Bacillus subtilis Large ribosomal subunit protein bL21 (rplU)

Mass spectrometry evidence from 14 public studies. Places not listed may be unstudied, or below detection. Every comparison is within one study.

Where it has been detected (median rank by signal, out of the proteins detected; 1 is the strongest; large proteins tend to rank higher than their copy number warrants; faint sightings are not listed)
  cultured cells: #140 of 1600 (7 studies, 11 to 480)
  pellicle biofilm: #260 of 2500 (1 study)
  spores: #230 of 1500 (2 studies, 160 to 310)
  spores and germinating cells: #260 of 1500 (1 study)

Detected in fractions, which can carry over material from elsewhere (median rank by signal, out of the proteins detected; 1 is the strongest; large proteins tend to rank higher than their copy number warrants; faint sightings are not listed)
  cultured cells, soluble fraction: #66 of 1700 (1 study)
  cultured cells, cytosol: #67 of 930 (2 studies, 7 to 130)
  cultured cells, culture medium: #91 of 1300 (1 study)

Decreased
  Bacillus subtilis 168 cells grown in LB | transition phase vs late exponential phase, wild type | 2.2x (n=4)